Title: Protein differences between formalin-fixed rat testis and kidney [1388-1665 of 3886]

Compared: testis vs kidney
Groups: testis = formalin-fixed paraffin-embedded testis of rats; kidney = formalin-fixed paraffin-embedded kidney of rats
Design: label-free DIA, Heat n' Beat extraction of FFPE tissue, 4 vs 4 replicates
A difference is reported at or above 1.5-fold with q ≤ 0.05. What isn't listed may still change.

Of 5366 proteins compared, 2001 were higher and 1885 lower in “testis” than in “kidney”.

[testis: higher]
Protein phosphatase 1 regulatory subunit 14B (Ppp1r14b) [3.7-fold, 4/4 agree, q=7e-07]
NEDD8-activating enzyme E1 regulatory subunit (Nae1) [3.7-fold, 4/4 agree, q=2e-10]
YTH domain-containing protein 1 (Ythdc1) [3.7-fold, 4/4 agree, q=1e-06]
Protein arginine N-methyltransferase 5 (Prmt5) [3.7-fold, 4/4 agree, q=1e-10]
Cyria [3.7-fold, 4/4 agree, q=2e-06]
Diphosphoinositol polyphosphate phosphohydrolase 1 (Nudt3) [3.7-fold, 4/4 agree, q=2e-09]
Heterogeneous nuclear ribonucleoprotein U-like 1 (Hnrnpul1) [3.7-fold, 4/4 agree, q=4e-10]
RAN binding protein 9 (Ranbp9) [3.7-fold, 4/4 agree, q=7e-09]
Septin-10 (Septin10) [3.7-fold, 4/4 agree, q=2e-08]
SAGA-associated factor 29 (Sgf29) [3.7-fold, 4/4 agree, q=0.0004]
Pank2 [3.7-fold, 4/4 agree, q=1e-06]
Telomere-associated protein RIF1 (Rif1) [3.7-fold, 4/4 agree, q=0.002]
Vimentin (Vim) [3.7-fold, 4/4 agree, q=8e-09]
Zinc finger, SWIM-type containing 8 (Zswim8) [3.7-fold, 4/4 agree, q=0.0004]
Cep41 [3.7-fold, 4/4 agree, q=0.003]
JmjC domain-containing protein 8 (Jmjd8) [3.7-fold, 4/4 agree, q=1e-07]
Delta-1-pyrroline-5-carboxylate synthase (Aldh18a1) [3.7-fold, 4/4 agree, q=9e-08]
E3 ubiquitin-protein ligase ARIH2 (Arih2) [3.7-fold, 4/4 agree, q=4e-08]
Troponin C, skeletal muscle (Tnnc2) [3.7-fold, 4/4 agree, q=1e-09]
Chromatin target of PRMT1-like 1 (Chtopl1) [3.7-fold, 4/4 agree, q=8e-08]
Glycogen synthase kinase-3 alpha (Gsk3a) [3.7-fold, 4/4 agree, q=1e-08]
Pre-mRNA 3'-end-processing factor FIP1 (Fip1l1) [3.7-fold, 4/4 agree, q=2e-08]
Arylsulfatase A (Arsa) [3.7-fold, 4/4 agree, q=2e-07]
Carnitine O-palmitoyltransferase 1, muscle isoform (Cpt1b) [3.7-fold, 4/4 agree, q=2e-08]
Speckle targeted PIP5K1A-regulated poly(A) polymerase (Tut1) [3.7-fold, 4/4 agree, q=2e-05]
Cullin-3 (Cul3) [3.6-fold, 4/4 agree, q=5e-09]
Deubiquitinating protein VCPIP1 (Vcpip1) [3.6-fold, 4/4 agree, q=4e-08]
ADP-ribosylation factor-like protein 6 (Arl6) [3.6-fold, 4/4 agree, q=1e-08]
Ribosome assembly factor mrt4 (Mrto4) [3.6-fold, 4/4 agree, q=1e-06]
Malic enzyme (Me1) [3.6-fold, 4/4 agree, q=1e-08]
Ankyrin repeat and SOCS box-containing 9 (Asb9) [3.6-fold, 4/4 agree, q=1e-05]
BAG family molecular chaperone regulator 2 (Bag2) [3.6-fold, 4/4 agree, q=3e-10]
Oligoribonuclease, mitochondrial (Rexo2) [3.6-fold, 4/4 agree, q=1e-08]
Pericentriolar material 1 (Pcm1) [3.6-fold, 4/4 agree, q=2e-08]
Cytoplasmic linker associated protein 1 (Clasp1) [3.6-fold, 4/4 agree, q=6e-08]
Tubulin-folding cofactor B (Tbcb) [3.6-fold, 4/4 agree, q=9e-10]
T-complex protein 1 subunit beta (Cct2) [3.6-fold, 4/4 agree, q=8e-11]
T-complex protein 1 subunit gamma (Cct3) [3.6-fold, 4/4 agree, q=9e-11]
Heterogeneous nuclear ribonucleoprotein D-like (Hnrnpdl) [3.6-fold, 4/4 agree, q=6e-09]
Alpha-1,3/1,6-mannosyltransferase ALG2 (Alg2) [3.6-fold, 4/4 agree, q=4e-08]
7-methylguanosine phosphate-specific 5'-nucleotidase (Nt5c3b) [3.6-fold, 4/4 agree, q=5e-10]
Cleavage stimulation factor subunit 1 (Cstf1) [3.6-fold, 4/4 agree, q=6e-08]
Cullin-5 (Cul5) [3.6-fold, 4/4 agree, q=3e-09]
Intraflagellar transport protein 70A2 (Ift70a2) [3.6-fold, 4/4 agree, q=0.02]
Plekho2 [3.6-fold, 4/4 agree, q=2e-08]
Marker of proliferation Ki-67 (Mki67) [3.6-fold, 4/4 agree, q=7e-05]
Small nuclear ribonucleoprotein F (Snrpf) [3.6-fold, 4/4 agree, q=3e-09]
Ubiquitin carboxyl-terminal hydrolase (Uchl5) [3.6-fold, 4/4 agree, q=4e-10]
Cullin-associated NEDD8-dissociated protein 1 (Cand1) [3.6-fold, 4/4 agree, q=3e-10]
Scm polycomb group protein like 2 (Scml2) [3.5-fold, 4/4 agree, q=6e-07]
Arf-GAP domain and FG repeat-containing protein 1 (Agfg1) [3.5-fold, 4/4 agree, q=1e-09]
Ras GTPase-activating protein 1 (Rasa1) [3.5-fold, 4/4 agree, q=2e-08]
RNA-binding protein EWS (Ewsr1) [3.5-fold, 4/4 agree, q=8e-11]
G-protein-signaling modulator 1 (Gpsm1) [3.5-fold, 4/4 agree, q=0.02]
Ubiquitin carboxyl-terminal hydrolase CYLD (Cyld) [3.5-fold, 4/4 agree, q=1e-07]
F-box only protein 3 (Fbxo3) [3.5-fold, 4/4 agree, q=1e-07]
Zinc finger protein ZPR1 (Zpr1) [3.5-fold, 4/4 agree, q=3e-08]
Retreg1 [3.5-fold, 4/4 agree, q=2e-05]
Oxysterol-binding protein (Osbpl11) [3.5-fold, 4/4 agree, q=4e-08]
Rho GTPase-activating protein 29 (Arhgap29) [3.5-fold, 4/4 agree, q=2e-07]
Tubulin tyrosine ligase like 12 (Ttll12) [3.5-fold, 4/4 agree, q=8e-10]
Equilibrative nucleoside transporter 1 (Slc29a1) [3.5-fold, 4/4 agree, q=7e-08]
Zc3h18 [3.5-fold, 4/4 agree, q=0.0005]
Integrator complex subunit 11 (Ints11) [3.5-fold, 4/4 agree, q=9e-08]
T-complex protein 1 subunit eta (Cct7) [3.5-fold, 4/4 agree, q=9e-11]
Heme oxygenase 2 (Hmox2) [3.5-fold, 4/4 agree, q=3e-10]
RB binding protein 6, ubiquitin ligase (Rbbp6) [3.5-fold, 4/4 agree, q=6e-06]
Eukaryotic translation initiation factor 2 subunit 3, Y-linked (Eif2s3y) [3.5-fold, 4/4 agree, q=7e-10]
DnaJ heat shock protein family (Hsp40) member B4 (Dnajb4) [3.5-fold, 4/4 agree, q=4e-08]
Exosome component 5 (Exosc5) [3.5-fold, 4/4 agree, q=2e-09]
6-phosphofructo-2-kinase/fructose-2,6-bisphosphatase 2 (Pfkfb2) [3.5-fold, 4/4 agree, q=2e-09]
Tousled-like kinase 2 (Tlk2) [3.5-fold, 4/4 agree, q=2e-05]
Splicing factor 45 (Rbm17) [3.5-fold, 4/4 agree, q=3e-07]
Family with sequence similarity 185, member A (Fam185a) [3.5-fold, 4/4 agree, q=9e-09]
Transcription elongation factor SPT5 (Supt5h) [3.5-fold, 4/4 agree, q=2e-10]
Protein strawberry notch homolog 1 (Sbno1) [3.4-fold, 4/4 agree, q=3e-08]
Tsn [3.4-fold, 4/4 agree, q=1e-10]
Proteasome assembly chaperone 3 (Psmg3) [3.4-fold, 4/4 agree, q=1e-06]
Pseudouridylate synthase 7 homolog (Pus7) [3.4-fold, 4/4 agree, q=0.0006]
Protein Niban 1 (Niban1) [3.4-fold, 4/4 agree, q=6e-08]
Poly [ADP-ribose] polymerase 1 (Parp1) [3.4-fold, 4/4 agree, q=1e-10]
Adenosine deaminase domain-containing protein 1 (Adad1) [3.4-fold, 4/4 agree, q=1e-05]
Erythrocyte membrane protein band 4.1-like 2 (Epb41l2) [3.4-fold, 4/4 agree, q=2e-10]
Hepatoma-derived growth factor-related protein 2 (Hdgfl2) [3.4-fold, 4/4 agree, q=4e-09]
UPF3B, regulator of nonsense mediated mRNA decay (Upf3b) [3.4-fold, 4/4 agree, q=0.0002]
Cyclin-dependent kinase 7 (Cdk7) [3.4-fold, 4/4 agree, q=3e-07]
Cul4a [3.4-fold, 4/4 agree, q=7e-09]
PAXIP1-associated glutamate-rich protein 1 (Pagr1) [3.4-fold, 4/4 agree, q=0.003]
Cytoplasmic dynein 1 light intermediate chain 2 (Dync1li2) [3.4-fold, 4/4 agree, q=1e-09]
Glutathione S-transferase A6 (Gsta6) [3.4-fold, 4/4 agree, q=2e-09]
Leucine rich repeat containing 47 (Lrrc47) [3.4-fold, 4/4 agree, q=9e-10]
Tudor-interacting repair regulator protein (Nudt16l1) [3.4-fold, 4/4 agree, q=2e-08]
CRACD like (Cracdl) [3.3-fold, 4/4 agree, q=7e-06]
Ubiquitin recognition factor in ER-associated degradation protein 1 (Ufd1) [3.3-fold, 4/4 agree, q=2e-09]
Aldehyde oxidase 1 (Aox1) [3.3-fold, 4/4 agree, q=2e-05]
DNA replication licensing factor MCM3 (Mcm3) [3.3-fold, 4/4 agree, q=4e-07]
Golgi brefeldin A resistant guanine nucleotide exchange factor 1 (Gbf1) [3.3-fold, 4/4 agree, q=6e-10]
Ubiquitin carboxyl-terminal hydrolase 2 (Usp2) [3.3-fold, 4/4 agree, q=8e-07]
T-complex protein 1 subunit theta (Cct8) [3.3-fold, 4/4 agree, q=2e-10]
Protein phosphatase 1G (Ppm1g) [3.3-fold, 4/4 agree, q=2e-08]
Cingulin (Cgn) [3.3-fold, 4/4 agree, q=4e-10]
Bifunctional lysine-specific demethylase and histidyl-hydroxylase (Riox2) [3.3-fold, 4/4 agree, q=6e-07]
Galectin-1 (Lgals1) [3.3-fold, 4/4 agree, q=6e-09]
LSM family member 14B (Lsm14b) [3.3-fold, 4/4 agree, q=2e-07]
Leiomodin-1 (Lmod1) [3.3-fold, 4/4 agree, q=0.001]

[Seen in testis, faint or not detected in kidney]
H2B.L histone variant 1 (H2bl1) [4/4 replicates]
Centrosomal protein 112 (Cep112) [4/4 replicates]
Lanosterol synthase (Spatc1l) [4/4 replicates]
Cystatin 9-like (Cst9l) [4/4 replicates]
Receptor expression-enhancing protein (Reep2) [4/4 replicates]
Leucine-rich repeat-containing protein 49 (Lrrc49) [4/4 replicates]
Coiled-coil domain-containing protein 181 (Ccdc181) [4/4 replicates]
SPEM family member 3 (Spem3) [4/4 replicates]
Ras-related protein Rab-6A (Rab6a) [4/4 replicates]
Ribosomal protein S6 kinase (Rps6ka5) [4/4 replicates]
Actin-related protein T1 (Actrt1) [4/4 replicates]
Fibronectin type III domain containing 8 (Fndc8) [4/4 replicates]
Protein regulator of cytokinesis 1 (Prc1) [4/4 replicates]
Dynein regulatory complex subunit 2 (Ccdc65) [4/4 replicates]
Parkin coregulated (Pacrg) [4/4 replicates]
ELAV-like protein 2 (Elavl2) [4/4 replicates]
Homeodomain-interacting protein kinase 4 (Hipk4) [4/4 replicates]
Endosome-lysosome associated apoptosis and autophagy regulator 1 (Elapor1) [4/4 replicates]
Solute carrier family 41 member (Slc41a3) [4/4 replicates]
Unconventional myosin-IXb (Myo9b) [4/4 replicates]
Kinesin family member 17 (Kif17) [4/4 replicates]
Fibrous sheath-interacting protein 2 (Fsip2) [4/4 replicates]
General transcription and DNA repair factor IIH helicase/translocase subunit XPB (Ercc3) [4/4 replicates]
Amyloid-beta A4 precursor protein-binding family A member 1 (Apba1) [4/4 replicates]
Reticulon-1 (Rtn1) [4/4 replicates]
Cilia and flagella associated protein 251 (Cfap251) [4/4 replicates]
RNA-binding protein 44 (Rbm44) [4/4 replicates]
Hydin, axonemal central pair apparatus protein (Hydin) [4/4 replicates]
Gametogenetin-binding protein 2 (Ggnbp2) [4/4 replicates]
Homologous-pairing protein 2 homolog (Psmc3ip) [4/4 replicates]
MYCBP-associated protein (Mycbpap) [4/4 replicates]
Tudor domain-containing protein 5 (Tdrd5) [4/4 replicates]
RAN binding protein 17 (Ranbp17) [4/4 replicates]
Ciliary associated calcium binding coiled-coil 1 (Cabcoco1) [4/4 replicates]
Beta-transducin repeat containing E3 ubiquitin protein ligase (Btrc) [4/4 replicates]
Polypyrimidine tract-binding protein (Smptb) [4/4 replicates]
Gametocyte specific factor 1-like (Gtsf1l) [4/4 replicates]
Synaptonemal complex protein 1 (Sycp1) [4/4 replicates]
Phosphoethanolamine/phosphocholine phosphatase (Phospho1) [4/4 replicates]
Acyl-CoA 6-desaturase (Fads2) [4/4 replicates]
Centrin-3 (Cetn3) [4/4 replicates]
Dynein regulatory complex protein 10 (Iqcd) [4/4 replicates]
Protein-lysine N-methyltransferase SMYD4 (Smyd4) [4/4 replicates]
GRC5 (Phf2) [4/4 replicates]
non-specific serine/threonine protein kinase (Stk36) [4/4 replicates]
Mitogen-activated protein kinase 7 (Mapk7) [4/4 replicates]
ATP-binding cassette sub-family A member 17 (Abca17) [4/4 replicates]
AFG2 AAA ATPase homolog A (Afg2a) [4/4 replicates]
PH domain leucine-rich repeat protein phosphatase 1 (Phlpp1) [4/4 replicates]
DNA repair protein SWI5 homolog (Swi5) [4/4 replicates]
Gtf2h2 [4/4 replicates]
Histone-lysine N-methyltransferase, H3 lysine-79 specific (Dot1l) [4/4 replicates]
RNA ligase 1 (Rlig1) [4/4 replicates]
NUT midline carcinoma, family member 1 (Nutm1) [4/4 replicates]
Izumo sperm-egg fusion protein 1 (Izumo1) [4/4 replicates]
Nuclear transcription factor, X-box binding-like 1 (Nfxl1) [4/4 replicates]
Serine/threonine-protein kinase WNK3 (Wnk3) [4/4 replicates]
DNA replication fork stabilization factor DONSON (Donson) [4/4 replicates]
Rhox8 [4/4 replicates]
Islet cell autoantigen 1-like (Ica1l) [4/4 replicates]
Dpy-19 like 2 (Dpy19l2) [4/4 replicates]
Long-chain-fatty-acid--CoA ligase (Slc27a6) [4/4 replicates]
RGD1565057 [4/4 replicates]
Cell division cycle protein 20 homolog (Cdc20) [4/4 replicates]
Collagen type X alpha 1 chain (Col10a1) [4/4 replicates]
SUMO-interacting motifs containing 1 (Simc1) [4/4 replicates]
Dynein axonemal heavy chain 3 (Dnah3) [4/4 replicates]

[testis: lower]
Acyl-coenzyme A thioesterase 1 (Acot1) [5.1-fold, 4/4 agree, q=8e-11]
Myoferlin (Myof) [5.1-fold, 4/4 agree, q=3e-08]
RNA-binding protein with multiple splicing (Rbpms) [5.1-fold, 4/4 agree, q=1e-08]
TBC1 domain family, member 10a (Tbc1d10a) [5.1-fold, 4/4 agree, q=7e-08]
Transmembrane protein 14C (Tmem14c) [5.1-fold, 3/3 agree, q=1e-06]
ATP synthase F(1) complex subunit alpha, mitochondrial (Atp5f1a) [5-fold, 4/4 agree, q=7e-10]
Creatine kinase B-type (Ckb) [5-fold, 4/4 agree, q=1e-10]
NADH dehydrogenase [ubiquinone] 1 alpha subcomplex subunit 10, mitochondrial (Ndufa10) [5-fold, 4/4 agree, q=1e-08]
Glycine C-acetyltransferase (Gcat) [5-fold, 4/4 agree, q=3e-07]
Regulator of microtubule dynamics protein 1 (Rmdn1) [5-fold, 4/4 agree, q=1e-06]
Tropomyosin alpha-4 chain (Tpm4) [5-fold, 4/4 agree, q=7e-09]
Cingulin-like 1 (Cgnl1) [5-fold, 4/4 agree, q=8e-07]
ATP synthase F(1) complex subunit gamma, mitochondrial (Atp5f1c) [5-fold, 4/4 agree, q=4e-08]
3-ketoacyl-CoA thiolase A, peroxisomal (Acaa1a) [5-fold, 4/4 agree, q=2e-09]
Basal cell adhesion molecule (Bcam) [4.9-fold, 4/4 agree, q=8e-10]
Integrin beta (Itgb1) [4.9-fold, 4/4 agree, q=2e-10]
Guanylate cyclase soluble subunit alpha-1 (Gucy1a1) [4.9-fold, 4/4 agree, q=4e-06]
Secretory carrier-associated membrane protein (Scamp3) [4.9-fold, 4/4 agree, q=2e-10]
Cystic fibrosis transmembrane conductance regulator (Abcc4) [4.9-fold, 2/2 agree, q=2e-05]
MISP family member 3 (Misp3) [4.9-fold, 4/4 agree, q=4e-10]
NADH dehydrogenase [ubiquinone] iron-sulfur protein 6, mitochondrial (Ndufs6) [4.9-fold, 4/4 agree, q=6e-10]
Thiosulfate sulfurtransferase (Tst) [4.9-fold, 4/4 agree, q=2e-09]
Nidogen-2 (Nid2) [4.9-fold, 4/4 agree, q=6e-10]
Glutaredoxin-1 (Glrx) [4.8-fold, 2/2 agree, q=0.0003]
NADH dehydrogenase [ubiquinone] 1 alpha subcomplex subunit 12 (Ndufa12) [4.8-fold, 4/4 agree, q=1e-07]
N-acylglucosamine 2-epimerase (Renbp) [4.8-fold, 4/4 agree, q=3e-08]
Complement component receptor 1-like protein (Cr1l) [4.8-fold, 3/3 agree, q=3e-05]
UMP-CMP kinase (Cmpk1) [4.8-fold, 4/4 agree, q=5e-11]
Isocitrate dehydrogenase [NADP] cytoplasmic (Idh1) [4.8-fold, 4/4 agree, q=8e-11]
Acyl-coenzyme A oxidase (Acox3) [4.8-fold, 4/4 agree, q=1e-05]
ATP synthase F(1) complex subunit delta, mitochondrial (Atp5f1d) [4.8-fold, 4/4 agree, q=1e-09]
Integrin subunit alpha D (Itgam) [4.8-fold, 2/2 agree, q=3e-05]
Alpha-1-macroglobulin (A1m) [4.8-fold, 4/4 agree, q=8e-11]
GPI ethanolamine phosphate transferase 1 (Pign) [4.8-fold, 2/2 agree, q=9e-06]
Deoxyribose-phosphate aldolase (Dera) [4.7-fold, 4/4 agree, q=3e-11]
Metalloreductase STEAP4 (Steap4) [4.7-fold, 4/4 agree, q=8e-06]
Pkp4 [4.7-fold, 3/3 agree, q=2e-06]
Deaminated glutathione amidase (Nit1) [4.7-fold, 4/4 agree, q=1e-10]
Acyl-CoA thioesterase 9 (Acot9) [4.7-fold, 4/4 agree, q=5e-09]
V-type proton ATPase subunit G (Atp6v1g1) [4.7-fold, 4/4 agree, q=3e-10]
Obscurin, cytoskeletal calmodulin and titin-interacting RhoGEF (Obscn) [4.7-fold, 2/2 agree, q=0.0007]
Cytosolic 10-formyltetrahydrofolate dehydrogenase (Aldh1l1) [4.7-fold, 4/4 agree, q=5e-11]
Iron-sulfur clusters transporter ABCB7, mitochondrial (Abcb7) [4.7-fold, 4/4 agree, q=3e-07]
Glutathione S-transferase theta-2 (Gstt2) [4.7-fold, 4/4 agree, q=3e-09]
Malate dehydrogenase, mitochondrial (Mdh2) [4.6-fold, 4/4 agree, q=9e-11]
Cysteine-rich protein 2 (Crip2) [4.6-fold, 4/4 agree, q=1e-07]
Ketimine reductase mu-crystallin (Crym) [4.6-fold, 4/4 agree, q=2e-10]
Short-chain specific acyl-CoA dehydrogenase, mitochondrial (Acads) [4.6-fold, 4/4 agree, q=3e-10]
Immunoglobulin superfamily containing leucine-rich repeat protein (Islr) [4.6-fold, 3/3 agree, q=5e-05]
C-x(9)-C motif containing 1 (Cmc1) [4.6-fold, 4/4 agree, q=2e-09]
Uridine phosphorylase (Upp1) [4.6-fold, 4/4 agree, q=5e-07]
asparagine--tRNA ligase (Nars2) [4.6-fold, 2/2 agree, q=3e-06]
Uncharacterized protein C7orf57 homolog (A0JPQ1) [4.6-fold, 4/4 agree, q=3e-07]
Early endosome antigen 1 (Eea1) [4.6-fold, 4/4 agree, q=5e-10]
LIM and senescent cell antigen-like-containing domain protein (Lims2) [4.6-fold, 4/4 agree, q=3e-06]
Spectrin, beta, non-erythrocytic 4 (Sptbn4) [4.6-fold, 4/4 agree, q=3e-08]
Histidine triad nucleotide binding protein 2 (Hint2) [4.6-fold, 4/4 agree, q=2e-08]
Cytochrome c, somatic (Cycs) [4.6-fold, 4/4 agree, q=3e-08]
Protein kinase C and casein kinase substrate in neurons 2 (Pacsin2) [4.5-fold, 4/4 agree, q=2e-10]
Cordon-bleu WH2 repeat protein-like 1 (Cobll1) [4.5-fold, 4/4 agree, q=4e-10]
Enoyl-CoA delta isomerase 1, mitochondrial (Eci1) [4.5-fold, 4/4 agree, q=3e-11]
Calcineurin B homologous protein 1 (Chp1) [4.5-fold, 4/4 agree, q=6e-08]
Glutathione S-transferase, theta 3 (Gstt3) [4.5-fold, 4/4 agree, q=1e-10]
Coiled-coil-helix-coiled-coil-helix domain containing 3 (Chchd3) [4.5-fold, 4/4 agree, q=3e-10]
Complement factor D (Cfd) [4.5-fold, 4/4 agree, q=2e-07]
Thiamin pyrophosphokinase 1 (Tpk1) [4.5-fold, 4/4 agree, q=1e-06]
Pleckstrin homology domain containing A7 (Plekha7) [4.5-fold, 4/4 agree, q=2e-08]
Splicing regulator ARVCF (Arvcf) [4.5-fold, 4/4 agree, q=7e-08]
Scaffold protein ILK (Ilk) [4.5-fold, 4/4 agree, q=1e-10]
Ndufb8 [4.5-fold, 4/4 agree, q=8e-08]
Parva [4.5-fold, 4/4 agree, q=4e-08]
Hydroxyacyl-coenzyme A dehydrogenase, mitochondrial (Hadh) [4.5-fold, 4/4 agree, q=2e-09]
Adenine phosphoribosyltransferase (Aprt) [4.5-fold, 4/4 agree, q=4e-11]
NADH dehydrogenase [ubiquinone] 1 alpha subcomplex subunit 5 (Ndufa5) [4.5-fold, 4/4 agree, q=3e-09]
Calpain-2 catalytic subunit (Capn2) [4.5-fold, 4/4 agree, q=1e-09]
Succinate dehydrogenase [ubiquinone] iron-sulfur subunit, mitochondrial (Sdhb) [4.5-fold, 4/4 agree, q=1e-07]
Tyrosine-protein phosphatase non-receptor type (Ptpn6) [4.5-fold, 4/4 agree, q=7e-07]
N(4)-(Beta-N-acetylglucosaminyl)-L-asparaginase (Aga) [4.5-fold, 4/4 agree, q=6e-09]
RNA-binding protein Musashi homolog 2 (Msi2) [4.5-fold, 4/4 agree, q=5e-08]
Peroxiredoxin-5, mitochondrial (Prdx5) [4.4-fold, 4/4 agree, q=1e-10]
LYR motif containing 4 (Lyrm4) [4.4-fold, 4/4 agree, q=1e-09]
Protein phosphatase 1H (Ppm1h) [4.4-fold, 4/4 agree, q=9e-07]
Ndufc2 [4.4-fold, 4/4 agree, q=1e-09]
Cytochrome c oxidase assembly factor 3 (Coa3) [4.4-fold, 4/4 agree, q=3e-09]
ATP synthase F(0) complex subunit f, mitochondrial (Atp5mf) [4.4-fold, 4/4 agree, q=2e-06]
Oxa1l [4.4-fold, 2/2 agree, q=1e-05]
Phospholipid phosphatase 3 (Plpp3) [4.4-fold, 3/3 agree, q=2e-07]
Organic cation/carnitine transporter 2 (Slc22a5) [4.4-fold, 4/4 agree, q=1e-08]
Osteoclast-stimulating factor 1 (Ostf1) [4.4-fold, 4/4 agree, q=5e-08]
Elongation factor G, mitochondrial (Gfm1) [4.4-fold, 4/4 agree, q=1e-10]
N-acetylglucosamine-6-sulfatase (Gns) [4.4-fold, 4/4 agree, q=8e-10]
Pyridoxal phosphate homeostasis protein (Plpbp) [4.4-fold, 4/4 agree, q=2e-10]
Aldehyde dehydrogenase family 16 member A1 (Aldh16a1) [4.4-fold, 4/4 agree, q=5e-10]
Aspartate aminotransferase, cytoplasmic (Got1) [4.4-fold, 4/4 agree, q=1e-09]
Transmembrane protein with metallophosphoesterase domain (Tmppe) [4.4-fold, 4/4 agree, q=8e-08]
Ribosomal protein S6 kinase (Rps6ka1) [4.4-fold, 2/2 agree, q=0.0003]
Epidermal growth factor receptor kinase substrate 8-like protein 2 (Eps8l2) [4.4-fold, 3/3 agree, q=0.001]
Pro-apoptotic WT1 regulator (Pawr) [4.3-fold, 4/4 agree, q=3e-08]
NADH dehydrogenase [ubiquinone] iron-sulfur protein 8, mitochondrial (Ndufs8) [4.3-fold, 4/4 agree, q=9e-08]
Tensin 1 (Tns1) [4.3-fold, 4/4 agree, q=1e-09]
Histone H1.0 (H1-0) [4.3-fold, 4/4 agree, q=6e-10]
Serine protease HTRA2, mitochondrial (Htra2) [4.3-fold, 4/4 agree, q=4e-10]
Tubulointerstitial nephritis antigen-like 1 (Tinagl1) [4.3-fold, 4/4 agree, q=2e-07]
Sorbitol dehydrogenase (Sord) [4.3-fold, 4/4 agree, q=1e-10]
Endonuclease domain containing 1 (Endod1) [4.3-fold, 4/4 agree, q=6e-08]
Glutathione S-transferase P (Gstp1) [4.2-fold, 4/4 agree, q=3e-09]